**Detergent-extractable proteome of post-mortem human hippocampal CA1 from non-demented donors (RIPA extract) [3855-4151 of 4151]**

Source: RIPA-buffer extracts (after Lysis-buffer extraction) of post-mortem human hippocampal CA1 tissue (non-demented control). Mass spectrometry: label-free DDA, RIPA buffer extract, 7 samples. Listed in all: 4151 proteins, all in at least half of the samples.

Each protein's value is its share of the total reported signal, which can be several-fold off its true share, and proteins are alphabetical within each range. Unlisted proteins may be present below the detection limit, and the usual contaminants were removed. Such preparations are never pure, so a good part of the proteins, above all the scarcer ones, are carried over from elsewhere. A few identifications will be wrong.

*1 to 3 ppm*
- ABCE1 (ATP-binding cassette sub-family E member 1)	known location: cytoplasm and mitochondrion
- ACBD3 (Golgi resident protein GCP60)	known location: Golgi and mitochondrion
- ACSL5 (Long-chain-fatty-acid--CoA ligase 5)	known location: mitochondrion and endoplasmic reticulum
- ACSS3 (Acyl-CoA synthetase short-chain family member 3, mitochondrial)	known location: mitochondrion
- ACTC1 (Actin, alpha cardiac muscle 1)	known location: cytoplasm and cytoskeleton
- ADHFE1 (Hydroxyacid-oxoacid transhydrogenase, mitochondrial)	known location: mitochondrion
- AGPAT1 (1-acyl-sn-glycerol-3-phosphate acyltransferase alpha)	known location: endoplasmic reticulum
- ARHGAP23 (Rho GTPase-activating protein 23)
- ASPSCR1 (Tether containing UBX domain for GLUT4)	known location: endomembrane system and endoplasmic reticulum
- ATP1A4 (Sodium/potassium-transporting ATPase subunit alpha-4)	known location: cell membrane
- B3GAT3 (Galactosylgalactosylxylosylprotein 3-beta-glucuronosyltransferase 3)	known location: Golgi
- BMERB1 (bMERB domain-containing protein 1)
- BOLA1 (BolA-like protein 1)	known location: mitochondrion
- BZW1 (eIF5-mimic protein 2)
- C1orf50 (Uncharacterized protein C1orf50)
- C1R (Complement C1r subcomponent)	known location: secreted and cell surface
- C2CD2 (C2 domain-containing protein 2)	known location: membrane
- C4BPA (C4b-binding protein alpha chain)	known location: secreted
- C7 (Complement component C7)	known location: secreted and target cell membrane
- C8A (Complement component C8 alpha chain)	known location: secreted and target cell membrane
- CABP5 (Calcium-binding protein 5)	known location: cytoplasm
- CCSAP (Centriole, cilia and spindle-associated protein)	known location: cytoplasm and cytoskeleton
- CNTN5 (Contactin-5)	known location: cell membrane
- COL4A5 (Collagen alpha-5(IV) chain)	known location: secreted and extracellular space
- COL6A2 (Collagen alpha-2(VI) chain)	known location: secreted and extracellular space
- COMMD8 (COMM domain-containing protein 8)	known location: cytoplasm and nucleus
- CPT1C (Palmitoyl thioesterase CPT1C)	known location: cell projection and dendrite
- CRABP2 (Cellular retinoic acid-binding protein 2)	known location: cytoplasm and endoplasmic reticulum
- CROT (Peroxisomal carnitine O-octanoyltransferase)	known location: peroxisome
- CRTC1 (CREB-regulated transcription coactivator 1)	known location: cytoplasm and nucleus
- CRYGB (Gamma-crystallin B)
- CRYGC (Gamma-crystallin C)
- CSTF2T (Cleavage stimulation factor subunit 2 tau variant)	known location: nucleus
- DAAM1 (Disheveled-associated activator of morphogenesis 1)	known location: cytoplasm and cytoskeleton
- DCAF11 (DDB1- and CUL4-associated factor 11)
- DNAJA3 (DnaJ homolog subfamily A member 3, mitochondrial)	known location: mitochondrion and cytoplasm
- DNAJC17 (DnaJ homolog subfamily C member 17)	known location: cytoplasm and nucleus
- DRG2 (Developmentally-regulated GTP-binding protein 2)	known location: nucleus and cytoplasm
- EIF3F (Eukaryotic translation initiation factor 3 subunit F)	known location: cytoplasm
- ELAPOR2 (Endosome/lysosome-associated apoptosis and autophagy regulator family member 2)	known location: cell membrane
- EPS8 (Epidermal growth factor receptor kinase substrate 8)	known location: cytoplasm and cell cortex
- ERGIC3 (Endoplasmic reticulum-Golgi intermediate compartment protein 3)	known location: endoplasmic reticulum and Golgi
- ERI3 (ERI1 exoribonuclease 3)
- ERLIN1 (Erlin-1)	known location: endoplasmic reticulum
- ESAM (Endothelial cell-selective adhesion molecule)	known location: cell junction and adherens junction
- FAM20B (Glycosaminoglycan xylosylkinase)	known location: Golgi
- FAM210A (Protein FAM210A)	known location: membrane and mitochondrion
- FCGR3A (Low affinity immunoglobulin gamma Fc region receptor III-A)	known location: cell membrane and secreted
- FEN1 (Flap endonuclease 1)	known location: nucleus and nucleolus
- FGFR3 (Fibroblast growth factor receptor 3)	known location: cell membrane and cytoplasmic vesicle
- FKBP9 (Peptidyl-prolyl cis-trans isomerase FKBP9)	known location: endoplasmic reticulum
- GALNT11 (Polypeptide N-acetylgalactosaminyltransferase 11)	known location: Golgi
- GCA (Grancalcin)	known location: cytoplasm and cytoplasmic granule membrane
- GOSR1 (Golgi SNAP receptor complex member 1)	known location: Golgi
- GRIN2A (Glutamate receptor ionotropic, NMDA 2A)	known location: cell projection and dendritic spine
- GSK3B (Glycogen synthase kinase-3 beta)	known location: cytoplasm and nucleus
- GSTZ1 (Maleylacetoacetate isomerase)	known location: cytoplasm
- GYS1 (Glycogen [starch] synthase, muscle)
- HAAO (3-hydroxyanthranilate 3,4-dioxygenase)	known location: cytoplasm and cytosol
- HARS2 (Histidine--tRNA ligase, mitochondrial)	known location: mitochondrion
- HDLBP (Vigilin)	known location: cytoplasm and nucleus
- HECW2 (E3 ubiquitin-protein ligase HECW2)	known location: cytoplasm and cytoskeleton
- HEPH (Hephaestin)	known location: basolateral cell membrane
- HLCS (Biotin--protein ligase)	known location: cytoplasm and mitochondrion
- HM13 (Signal peptide peptidase)	known location: endoplasmic reticulum and membrane
- HNRNPH2 (Heterogeneous nuclear ribonucleoprotein H2)	known location: nucleus and nucleoplasm
- HSD17B11 (Estradiol 17-beta-dehydrogenase 11)	known location: endoplasmic reticulum and lipid droplet
- ICA1 (Islet cell autoantigen 1)	known location: cytoplasm and cytosol
- IGFBP2 (Insulin-like growth factor-binding protein 2)	known location: secreted
- INPP5D (Phosphatidylinositol 3,4,5-trisphosphate 5-phosphatase 1)	known location: cytoplasm and cell membrane
- IQSEC1 (IQ motif and SEC7 domain-containing protein 1)	known location: cytoplasm and nucleus
- ITPR2 (Inositol 1,4,5-trisphosphate-gated calcium channel ITPR2)	known location: endoplasmic reticulum and cytoplasmic vesicle
- KIF1B (Kinesin-like protein KIF1B)	known location: cytoplasm and cytoskeleton
- LAMC1 (Laminin subunit gamma-1)	known location: secreted and extracellular space
- LAMTOR2 (Ragulator complex protein LAMTOR2)	known location: late endosome membrane and lysosome
- LBH (Protein LBH)	known location: nucleus and cytoplasm
- LDAH (Lipid droplet-associated hydrolase)	known location: lipid droplet and endoplasmic reticulum
- LEMD3 (Inner nuclear membrane protein Man1)	known location: nucleus
- LMBRD1 (Lysosomal cobalamin transport escort protein LMBD1)	known location: endoplasmic reticulum and lysosome
- LMTK2 (Serine/threonine-protein kinase LMTK2)	known location: membrane
- LPGAT1 (Acyl-CoA:lysophosphatidylglycerol acyltransferase 1)	known location: endoplasmic reticulum
- LUC7L2 (Putative RNA-binding protein Luc7-like 2)	known location: nucleus and nucleoplasm
- LXN (Latexin)	known location: cytoplasm
- MAST4 (Microtubule-associated serine/threonine-protein kinase 4)	known location: cytoplasm
- MGST2 (Microsomal glutathione S-transferase 2)	known location: endoplasmic reticulum and microsome membrane
- MRAS (Ras-related protein M-Ras)	known location: cell membrane
- MRPL44 (Large ribosomal subunit protein mL44)	known location: mitochondrion
- MT-ND5 (NADH-ubiquinone oxidoreductase chain 5)	known location: mitochondrion
- MTMR1 (Phosphatidylinositol-3-phosphate phosphatase MTMR1)	known location: cell membrane and cytoplasm
- NCBP1 (Nuclear cap-binding protein subunit 1)	known location: nucleus and cytoplasm
- NHSL1 (NHS-like protein 1)
- NSUN2 (RNA cytosine C(5)-methyltransferase NSUN2)	known location: nucleus and nucleolus
- NUDCD1 (NudC domain-containing protein 1)	known location: cytoplasm and nucleus
- NUDCD2 (NudC domain-containing protein 2)	known location: chromosome and centromere
- NUDT16 (U8 snoRNA-decapping enzyme)	known location: nucleus and nucleoplasm
- NUP58 (Nucleoporin p58/p45)	known location: nucleus and nuclear pore complex
- NUP93 (Nuclear pore complex protein Nup93)	known location: nucleus and nuclear pore complex
- OARD1 (ADP-ribose glycohydrolase OARD1)	known location: nucleus and nucleoplasm
- PCDH17 (Protocadherin-17)	known location: cell membrane
- PCSK2 (Neuroendocrine convertase 2)	known location: cytoplasmic vesicle and secretory vesicle
- PDE12 (2',5'-phosphodiesterase 12)	known location: mitochondrion
- PHACTR3 (Phosphatase and actin regulator 3)	known location: nucleus
- PIANP (PILR alpha-associated neural protein)	known location: membrane
- PIGT (GPI-anchor transamidase component PIGT)	known location: endoplasmic reticulum
- PIP4K2B (Phosphatidylinositol 5-phosphate 4-kinase type-2 beta)	known location: endoplasmic reticulum and cell membrane
- PIPOX (Peroxisomal sarcosine oxidase)	known location: peroxisome
- PLAA (Phospholipase A-2-activating protein)	known location: nucleus and cytoplasm
- PLCH2 (1-phosphatidylinositol 4,5-bisphosphate phosphodiesterase eta-2)	known location: cytoplasm and cell membrane
- POLR2C (DNA-directed RNA polymerase II subunit RPB3)	known location: nucleus
- PPIH (Peptidyl-prolyl cis-trans isomerase H)	known location: nucleus and cytoplasm
- PPP1R21 (Protein phosphatase 1 regulatory subunit 21)	known location: early endosome
- PPP4R2 (Serine/threonine-protein phosphatase 4 regulatory subunit 2)	known location: cytoplasm and cytoskeleton
- PPP4R4 (Serine/threonine-protein phosphatase 4 regulatory subunit 4)	known location: cytoplasm
- PSEN1 (Presenilin-1)	known location: endoplasmic reticulum and Golgi
- PTPN23 (Tyrosine-protein phosphatase non-receptor type 23)	known location: nucleus and cytoplasm
- PXN (Paxillin)	known location: cytoplasm and cytoskeleton
- RAB12 (Ras-related protein Rab-12)	known location: recycling endosome membrane and lysosome
- RAB31 (Ras-related protein Rab-31)	known location: Golgi and early endosome
- RABGGTB (Geranylgeranyl transferase type-2 subunit beta)
- RBBP7 (Histone-binding protein RBBP7)	known location: nucleus
- RDH13 (Retinol dehydrogenase 13)	known location: mitochondrion
- RER1 (Protein RER1)	known location: Golgi
- RNASE4 (Ribonuclease 4)	known location: secreted
- RNF181 (E3 ubiquitin-protein ligase RNF181)
- ROGDI (Protein rogdi homolog)	known location: nucleus and presynapse
- RP2 (Protein XRP2)	known location: cell membrane and cell projection
- RPIA (Ribose-5-phosphate isomerase)
- RPL35A (Large ribosomal subunit protein eL33)	known location: cytoplasm
- RPS24 (Small ribosomal subunit protein eS24)	known location: cytoplasm and nucleus
- RPS27A (Ubiquitin-ribosomal protein eS31 fusion protein)	known location: cytoplasm and nucleus
- RRAS2 (Ras-related protein R-Ras2)	known location: cell membrane and Golgi
- SART3 (Spliceosome associated factor 3, U4/U6 recycling protein)	known location: nucleus and nucleoplasm
- SCAMP2 (Secretory carrier-associated membrane protein 2)	known location: Golgi and recycling endosome membrane
- SDC3 (Syndecan-3)	known location: cell membrane
- SDK2 (Protein sidekick-2)	known location: cell membrane and synapse
- SDSL (Serine dehydratase-like)
- SELENOH (Selenoprotein H)
- SERPINA4 (Kallistatin)	known location: secreted
- SERPINI1 (Neuroserpin)	known location: secreted and cytoplasmic vesicle
- SF3B4 (Splicing factor 3B subunit 4)	known location: nucleus
- SLC30A9 (Proton-coupled zinc antiporter SLC30A9, mitochondrial)	known location: mitochondrion and nucleus
- SLC5A5 (Sodium/iodide cotransporter)	known location: cell membrane and cytoplasm
- SLC6A9 (Sodium- and chloride-dependent glycine transporter 1)	known location: cell membrane
- SNX15 (Sorting nexin-15)	known location: cytoplasm and membrane
- SON (Protein SON)	known location: nucleus
- SRPRA (Signal recognition particle receptor subunit alpha)	known location: endoplasmic reticulum
- SRSF11 (Serine/arginine-rich splicing factor 11)	known location: nucleus
- STAMBP (STAM-binding protein)	known location: nucleus and membrane
- STEAP4 (Metalloreductase STEAP4)	known location: cell membrane and Golgi
- STK32C (Serine/threonine-protein kinase 32C)
- SURF4 (Surfeit locus protein 4)	known location: endoplasmic reticulum and Golgi
- TAF10 (Transcription initiation factor TFIID subunit 10)	known location: nucleus
- TAMM41 (Phosphatidate cytidylyltransferase, mitochondrial)	known location: mitochondrion
- TANC1 (Protein TANC1)	known location: postsynaptic density
- TANGO2 (Transport and Golgi organization protein 2 homolog)	known location: cytoplasm and mitochondrion
- TBL1XR1 (F-box-like/WD repeat-containing protein TBL1XR1)	known location: nucleus
- TEX2 (Testis-expressed protein 2)	known location: endoplasmic reticulum and nucleus
- THTPA (Thiamine-triphosphatase)	known location: cytoplasm
- TMED1 (Transmembrane emp24 domain-containing protein 1)	known location: cell membrane and endoplasmic reticulum
- TMEM11 (Transmembrane protein 11, mitochondrial)	known location: mitochondrion
- TMEM120A (Transmembrane protein 120A)	known location: cell membrane and nucleus
- TMEM9B (Transmembrane protein 9B)	known location: lysosome and early endosome membrane
- TMPPE (Transmembrane protein with metallophosphoesterase domain)	known location: membrane
- TNNC2 (Troponin C, skeletal muscle)
- TNXB (Tenascin-X)	known location: secreted and extracellular space
- TOX4 (TOX high mobility group box family member 4)	known location: nucleus and chromosome
- TP53BP2 (Apoptosis-stimulating of p53 protein 2)	known location: cytoplasm and perinuclear region
- TP53I11 (Tumor protein p53-inducible protein 11)	known location: membrane
- TPK1 (Thiamine pyrophosphokinase 1)
- TRMT1 (tRNA (guanine(26)-N(2))-dimethyltransferase)	known location: mitochondrion and nucleus
- TRMT6 (tRNA (adenine(58)-N(1))-methyltransferase non-catalytic subunit TRM6)	known location: nucleus
- TSFM (Elongation factor Ts, mitochondrial)	known location: mitochondrion
- TUSC3 (Dolichyl-diphosphooligosaccharide--protein glycosyltransferase subunit TUSC3)	known location: endoplasmic reticulum
- UBA6 (Ubiquitin-like modifier-activating enzyme 6)
- UBE2R2 (Ubiquitin-conjugating enzyme E2 R2)
- UNC13A (Protein unc-13 homolog A)	known location: cytoplasm and cell membrane
- UPB1 (Beta-ureidopropionase)	known location: cytoplasm
- USP8 (Ubiquitin carboxyl-terminal hydrolase 8)	known location: cytoplasm and nucleus
- VIPAS39 (Spermatogenesis-defective protein 39 homolog)	known location: cytoplasm and cytoplasmic vesicle
- WASHC2C (WASH complex subunit 2C)	known location: early endosome membrane and cell membrane
- WDR33 (pre-mRNA 3' end processing protein WDR33)	known location: nucleus
- WIPI2 (WD repeat domain phosphoinositide-interacting protein 2)	known location: preautophagosomal structure membrane
- XRCC1 (DNA repair protein XRCC1)	known location: nucleus and chromosome
- ZNF787 (Zinc finger protein 787)	known location: nucleus

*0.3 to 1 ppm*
- ABCB10 (ATP-binding cassette sub-family B member 10, mitochondrial)	known location: mitochondrion
- ACOT1 (Acyl-coenzyme A thioesterase 1)	known location: cytoplasm and cytosol
- ACOT7L (Putative cytosolic acyl coenzyme A thioester hydrolase-like)	known location: cytoplasm
- ADGRA2 (Adhesion G protein-coupled receptor A2)	known location: cell membrane and cell projection
- AGA (N(4)-(beta-N-acetylglucosaminyl)-L-asparaginase)	known location: lysosome
- AGAP3 (Arf-GAP with GTPase, ANK repeat and PH domain-containing protein 3)	known location: cytoplasm
- AGPAT5 (1-acyl-sn-glycerol-3-phosphate acyltransferase epsilon)	known location: endoplasmic reticulum and nucleus
- ANO10 (Anoctamin-10)	known location: cell membrane
- ARFGAP2 (ADP-ribosylation factor GTPase-activating protein 2)	known location: cytoplasm and Golgi
- ARL1 (ADP-ribosylation factor-like protein 1)	known location: Golgi and membrane
- ARPC1B (Actin-related protein 2/3 complex subunit 1B)	known location: cytoplasm and cytoskeleton
- ATL3 (Atlastin-3)	known location: endoplasmic reticulum
- ATP4A (Potassium-transporting ATPase alpha chain 1)	known location: apical cell membrane
- BANF1 (Barrier-to-autointegration factor)	known location: nucleus and chromosome
- BBOX1 (Gamma-butyrobetaine dioxygenase)	known location: cytoplasm
- BEGAIN (Brain-enriched guanylate kinase-associated protein)	known location: cytoplasm and membrane
- BOD1 (Biorientation of chromosomes in cell division protein 1)	known location: cytoplasm and cytoskeleton
- C1QL3 (Complement C1q-like protein 3)	known location: secreted
- CCDC134 (Coiled-coil domain-containing protein 134)	known location: endoplasmic reticulum and secreted
- CDK5 (Cyclin-dependent kinase 5)	known location: cytoplasm and nucleus
- COL4A4 (Collagen alpha-4(IV) chain)	known location: secreted and extracellular space
- CPNE5 (Copine-5)	known location: perikaryon and cell projection
- CPOX (Oxygen-dependent coproporphyrinogen-III oxidase, mitochondrial)	known location: mitochondrion
- CRB1 (Protein crumbs homolog 1)	known location: apical cell membrane and secreted
- CTNNAL1 (Alpha-catulin)	known location: cytoplasm and cytoskeleton
- CUTC (Copper homeostasis protein cutC homolog)	known location: cytoplasm and nucleus
- CYP20A1 (Cytochrome P450 20A1)	known location: membrane
- DHTKD1 (2-oxoadipate dehydrogenase complex component E1)	known location: mitochondrion
- DNAJC7 (DnaJ homolog subfamily C member 7)	known location: cytoplasm and nucleus
- DOC2A (Double C2-like domain-containing protein alpha)	known location: lysosome and cytoplasmic vesicle
- EIF2B4 (Translation initiation factor eIF2B subunit delta)	known location: cytoplasm and cytosol
- EIF3D (Eukaryotic translation initiation factor 3 subunit D)	known location: cytoplasm
- FAM50B (Protein FAM50B)
- FBN2 (Fibrillin-2)	known location: secreted and extracellular space
- FSD1L (FSD1-like protein)
- FUCA2 (Plasma alpha-L-fucosidase)	known location: secreted
- FXR1 (RNA-binding protein FXR1)	known location: cytoplasm and cytoplasmic ribonucleoprotein granule
- GATD1 (Glutamine amidotransferase-like class 1 domain-containing protein 1)	known location: secreted and early endosome
- GBF1 (Golgi-specific brefeldin A-resistance guanine nucleotide exchange factor 1)	known location: Golgi and endoplasmic reticulum
- GCN1 (Stalled ribosome sensor GCN1)	known location: cytoplasm
- GRSF1 (G-rich sequence factor 1)	known location: mitochondrion and cytoplasm
- HGFAC (Hepatocyte growth factor activator serine protease)	known location: secreted
- HLA-DQB1 (HLA class II histocompatibility antigen, DQ beta 1 chain)	known location: cell membrane and endoplasmic reticulum
- IGHV3OR16-9 (Immunoglobulin heavy variable 3/OR16-9 (non-functional))
- IGLV3-25 (Immunoglobulin lambda variable 3-25)	known location: secreted and cell membrane
- IL16 (Pro-interleukin-16)	known location: secreted and cytoplasm
- IL18 (Interleukin-18)	known location: cytoplasm and cytosol
- KIAA0319L (Dyslexia-associated protein KIAA0319-like protein)	known location: cytoplasmic granule membrane and Golgi
- LCLAT1 (Lysocardiolipin acyltransferase 1)	known location: endoplasmic reticulum
- LUC7L3 (Luc7-like protein 3)	known location: nucleus
- MACROD2 (ADP-ribose glycohydrolase MACROD2)	known location: nucleus
- MAN2A2 (Alpha-mannosidase 2x)	known location: Golgi
- MAN2B2 (Epididymis-specific alpha-mannosidase)	known location: secreted
- MAPK9 (Mitogen-activated protein kinase 9)	known location: cytoplasm and nucleus
- MCTP1 (Multiple C2 and transmembrane domain-containing protein 1)	known location: cytoplasmic vesicle and secretory vesicle
- MEF2D (Myocyte-specific enhancer factor 2D)	known location: nucleus
- MFAP1 (Microfibrillar-associated protein 1)	known location: nucleus
- MFN1 (Mitofusin-1)	known location: mitochondrion and cytoplasm
- MIA2 (Melanoma inhibitory activity protein 2)	known location: endoplasmic reticulum
- MPDU1 (Mannose-P-dolichol utilization defect 1 protein)	known location: membrane
- MRPL22 (Large ribosomal subunit protein uL22m)	known location: mitochondrion
- MRPL24 (Large ribosomal subunit protein uL24m)	known location: mitochondrion
- MRPL49 (Large ribosomal subunit protein mL49)	known location: mitochondrion
- MRRF (Ribosome-recycling factor, mitochondrial)	known location: mitochondrion
- MSRB3 (Methionine-R-sulfoxide reductase B3)	known location: endoplasmic reticulum and mitochondrion
- NUDT15 (Nucleotide triphosphate diphosphatase NUDT15)
- NUP62 (Nuclear pore glycoprotein p62)	known location: nucleus and nuclear pore complex
- NXN (Nucleoredoxin)	known location: cytoplasm and cytosol
- OCLN (Occludin)	known location: cell membrane and cell junction
- PCDH10 (Protocadherin-10)	known location: cell membrane
- PDK3 ([Pyruvate dehydrogenase (acetyl-transferring)] kinase isozyme 3, mitochondrial)	known location: mitochondrion
- PEX11B (Peroxisomal membrane protein 11B)	known location: peroxisome
- PIP5KL1 (Phosphatidylinositol 4-phosphate 5-kinase-like protein 1)	known location: cytoplasm and membrane
- PKLR (Pyruvate kinase PKLR)
- PLBD2 (Putative phospholipase B-like 2)	known location: lysosome
- PLPPR3 (Phospholipid phosphatase-related protein type 3)	known location: membrane
- PLXDC1 (Plexin domain-containing protein 1)	known location: secreted and cell membrane
- PLXNA2 (Plexin-A2)	known location: cell membrane
- POMGNT2 (Protein O-linked-mannose beta-1,4-N-acetylglucosaminyltransferase 2)	known location: endoplasmic reticulum
- PRPF4 (U4/U6 small nuclear ribonucleoprotein Prp4)	known location: nucleus
- PSMF1 (Proteasome inhibitor PI31 subunit)	known location: cytoplasm and endoplasmic reticulum
- PYDC1 (Pyrin domain-containing protein 1)	known location: cytoplasm
- RAB6D (Ras-related protein Rab-6D)
- RANGRF (Ran guanine nucleotide release factor)	known location: nucleus and cytoplasm
- RBM4 (RNA-binding protein 4)	known location: nucleus and nucleolus
- RMND1 (Required for meiotic nuclear division protein 1 homolog)	known location: mitochondrion
- SCD5 (Stearoyl-CoA desaturase 5)	known location: endoplasmic reticulum
- SDR39U1 (Epimerase family protein SDR39U1)
- SEC63 (Translocation protein SEC63 homolog)	known location: endoplasmic reticulum
- SEMA3B (Semaphorin-3B)	known location: secreted and endoplasmic reticulum
- SLC12A6 (Solute carrier family 12 member 6)	known location: cell membrane and basolateral cell membrane
- SLC4A1AP (Kanadaptin)	known location: nucleus and cytoplasm
- SLC5A6 (Sodium-dependent multivitamin transporter)	known location: cell membrane and apical cell membrane
- SNRNP40 (U5 small nuclear ribonucleoprotein 40 kDa protein)	known location: nucleus
- SPCS3 (Signal peptidase complex subunit 3)	known location: endoplasmic reticulum
- SPTBN4 (Spectrin beta chain, non-erythrocytic 4)	known location: cytoplasm and cytoskeleton
- SRRM1 (Serine/arginine repetitive matrix protein 1)	known location: nucleus
- STAT3 (Signal transducer and activator of transcription 3)	known location: cytoplasm and nucleus
- SYT2 (Synaptotagmin-2)	known location: cytoplasmic vesicle and secretory vesicle
- TAC3 (Tachykinin-3)	known location: secreted
- THYN1 (Thymocyte nuclear protein 1)	known location: nucleus
- TMEM167A (Protein kish-A)	known location: Golgi
- TMEM256 (Transmembrane protein 256)	known location: membrane
- TMEM263 (Transmembrane protein 263)	known location: membrane
- TOM1L1 (TOM1-like protein 1)	known location: Golgi and endosome membrane
- TRMT112 (Multifunctional methyltransferase subunit TRM112-like protein)	known location: nucleus and nucleoplasm
- U2AF1 (Splicing factor U2AF 35 kDa subunit)	known location: nucleus
- VWF (von Willebrand factor)	known location: secreted and extracellular space
- WDR48 (WD repeat-containing protein 48)	known location: nucleus and cytoplasm
- WDR7 (WD repeat-containing protein 7)
- YTHDF2 (YTH domain-containing family protein 2)	known location: cytoplasm and cytosol
- ZFP91 (E3 ubiquitin-protein ligase ZFP91)	known location: nucleus

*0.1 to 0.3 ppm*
- SULT1A1 (Sulfotransferase 1A1)	known location: cytoplasm